Rattus norvegicus Gabpa, GA binding protein transcription factor subunit alpha

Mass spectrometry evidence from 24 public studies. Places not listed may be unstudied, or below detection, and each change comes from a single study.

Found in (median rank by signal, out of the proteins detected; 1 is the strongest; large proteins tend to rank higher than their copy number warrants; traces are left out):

heart primordium [rank 1800 of 7200 (1 study)]
R28 cells [rank 1500 of 4200 (1 study)]
thymus [rank 1500 of 3800 (1 study)]
primitive heart tube [rank 2200 of 7100 (1 study)]
INS-1E cells [rank 2100 of 6300 (2 studies, 1500 to 2800)]
astrocytes [rank 1800 of 3700 (1 study)]
lung [rank 2800 of 7600 (2 studies, 2100 to 3500)]
spermatocytes [rank 2200 of 4300 (1 study)]
RCS cells [rank 2000 of 3400 (1 study)]
spermatids [rank 2400 of 4200 (1 study)]
cardiomyocytes [rank 2300 of 4000 (1 study)]
glomerulus [rank 3000 of 6200 (1 study)]
Sertoli cells [rank 2500 of 4400 (1 study)]
INS-1 cells [rank 2700 of 5000 (1 study)]
PC12 cells [rank 2600 of 3900 (1 study)]
NR8383 cells [rank 3300 of 6000 (1 study)]
atrial cardiomyocytes [rank 3100 of 4400 (1 study)]
cultured neuronal cells [rank 3700 of 6300 (1 study)]
neurointermediate lobe of pituitary [rank 4200 of 7400 (2 studies, 3800 to 4500)]
left atrium [rank 3800 of 5600 (1 study)]
left ventricle [rank 3700 of 5400 (1 study)]
kidney tubules [rank 4000 of 5900 (1 study)]
kidney [rank 4800 of 7600 (2 studies, 4500 to 5000)]
heart [rank 4600 of 6700 (1 study)]

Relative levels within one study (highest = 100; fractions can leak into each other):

fractions of INS-1E cells: cytoplasm 100, whole 68, nucleus 59, membranes 37

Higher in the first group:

3 days of differentiation vs undifferentiated myoblasts, in membrane-enriched fraction of rat L6 myoblast cell line differentiated into myotubes: 1.5-fold (n=3)
7-day myotubes vs undifferentiated myoblasts, in membrane-enriched fraction of rat L6 myoblast cell line differentiated into myotubes: 1.6-fold (n=3)

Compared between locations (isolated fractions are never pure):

membrane fraction vs total lysate, in Rattus norvegicus INS-1E cells: 2.2-fold lower (n=3)